## Escherichia coli Bifunctional polymyxin resistance protein ArnA (arnA)

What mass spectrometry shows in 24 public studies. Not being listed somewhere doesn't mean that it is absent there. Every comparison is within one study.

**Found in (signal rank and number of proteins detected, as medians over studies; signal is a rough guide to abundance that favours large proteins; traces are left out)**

- cultured cells (Escherichia coli with Piromyces finnis)  no. 88 of 1600 (1 study)
- cultured cells  no. 620 of 1900 (19 studies, middle half 200 to 820)
- biofilm  no. 1200 of 2500 (1 study)
- biofilm (Proteus mirabilis with Escherichia coli)  no. 3300 of 5300 (1 study)
- biofilm (Proteus mirabilis with Escherichia coli with Enterococcus faecalis)  no. 3700 of 5700 (1 study)

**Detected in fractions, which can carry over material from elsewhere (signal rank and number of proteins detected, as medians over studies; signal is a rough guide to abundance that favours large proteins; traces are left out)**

- cultured cells, insoluble fraction  no. 100 of 1100 (1 study)

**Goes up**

- uropathogenic Escherichia coli CFT073 cells grown in MOPS glucose minimal medium | fur deletion vs wild type, anaerobic growth | 1.9-fold (n=3)
- uropathogenic Escherichia coli CFT073 cells grown in MOPS glucose minimal medium | fur ryhB double deletion vs wild type, anaerobic growth | 1.8-fold (n=3)
- Escherichia coli K-12 MG1655 cells grown in MOPS glucose minimal medium | fur ryhB double deletion vs wild type, anaerobic growth | 2.3-fold (n=3)
- Escherichia coli clinical isolate 2 cultured to early stationary phase | cystobactamid-resistant mutant vs wild type | 1.8-fold (n=4)

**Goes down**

- Escherichia coli cells | pta mutant vs wild type | 1.5-fold (n=3)
- extraintestinal pathogenic Escherichia coli strain UTI89 grown in LB to mid-log phase | miaA deletion vs wild type | 4.9-fold (n=3)
- Escherichia coli K-12 MG1655 cultures | lon E240K suppressor vs rnpA49 parent, both at 30 C | 1.6-fold (n=2)
- Escherichia coli K-12 MG1655 cultures | lon E240K suppressor vs rnpA49 parent, both at 40 C | 1.5-fold (n=2)
- Escherichia coli ATCC 25922 cells grown in LB to early stationary phase | corramycin (0.125x MIC) vs DMSO | 2.3-fold (n=4)